## Cmtm3 (CKLF-like MARVEL transmembrane domain-containing protein 3), Mus musculus

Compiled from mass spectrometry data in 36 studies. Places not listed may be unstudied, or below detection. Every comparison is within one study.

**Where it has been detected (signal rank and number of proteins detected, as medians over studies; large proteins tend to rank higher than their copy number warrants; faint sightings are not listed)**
microglia	rank 1700 of 5500 (4 studies, 1100 to 4900)
3T3-L1 adipocytes	rank 1300 of 3000 (1 study)
peritoneal macrophages	rank 2100 of 6800 (1 study)
ovary	rank 2200 of 7900 (1 study)
spinal cord stem cell cultures	rank 2500 of 7700 (1 study)
IMG microglial cells	rank 2900 of 7700 (2 studies, 2700 to 3100)
splenic red pulp macrophages	rank 2700 of 6400 (1 study)
kidney glomerulus	rank 3200 of 8800 (1 study)
liver sinusoidal endothelial cells	rank 2900 of 6500 (1 study)
NIH-3T3 cells	rank 2800 of 5700 (1 study)
tenocytes	rank 3000 of 6200 (1 study)
MH22a cells	rank 3000 of 6300 (1 study)
cultured microglia	rank 3300 of 7000 (1 study)
BV-2 cells	rank 3200 of 6200 (3 studies, 1900 to 3900)
kidney	rank 3800 of 7000 (2 studies, 2600 to 5100)
embryonic fibroblasts	rank 4600 of 8500 (2 studies, 4400 to 4900)
preosteoclasts	rank 3800 of 5600 (1 study)
visceral adipose tissue	rank 5000 of 8700 (1 study)
liver	rank 4700 of 7200 (2 studies, 3600 to 5700)
subcutaneous adipose tissue	rank 5600 of 8700 (1 study)
spinal cord macrophages	rank 5500 of 8400 (1 study)
colon	rank 6100 of 8800 (1 study)

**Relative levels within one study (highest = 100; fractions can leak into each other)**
kidney 100, liver 43, brain 33

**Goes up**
Compound 27 Elovl1 inhibitor (7 days) vs vehicle — membrane fraction of bone marrow cells from INR leukemic mice co-cultured with bone marrow endothelial cells — 2x (n=3)
lysolecithin lesion at 7 dpi vs no injection — corpus callosum of mice — quantified only in 7 dpi (n=4)
lysolecithin lesion at 14 dpi vs no injection — corpus callosum of mice — quantified only in 14 dpi (n=5)
spared nerve injury vs sham, 14 days after surgery — L3-5 dorsal root ganglia of 12-week-old female mice — 1.7x (n=5)
CCl4 vs olive oil control — liver of male C57BL/6 mice — 1.4x (n=3)
bleomycin-induced fibrosis at day 28 vs healthy day 0 — lung tissue of mice — 2x (n=4)
IFN-γ activation vs resting — phagosomes isolated from RAW264.7 mouse macrophages — 2x (n=3)
smooth muscle-specific LRP1 knockout vs wild type — superior mesenteric artery of 14-week-old mice — 2.2x (n=4)

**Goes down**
TLR9 ligand added vs none, in wild-type B cells stimulated with anti-IgM and anti-CD40 — splenic CD23+ B cells from mice, purified and stimulated in vitro — 1.6x (n=4)
TLR9 ligand added vs none, in Rock1 knockout B cells stimulated with anti-IgM and anti-CD40 — splenic CD23+ B cells from mice, purified and stimulated in vitro — 1.7x (n=4)
day 3 vs day 0 of reprogramming, CYLD-deficient — mouse embryonic fibroblasts and early iPSC colonies during reprogramming with Yamanaka factors — 2.2x (n=3)

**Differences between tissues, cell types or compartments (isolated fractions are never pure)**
brain capillary fraction vs whole brain lysate — Mus musculus — quantified only in brain capillaries (n=4)
kidney vs brain — Mus musculus — 3x higher (n=2)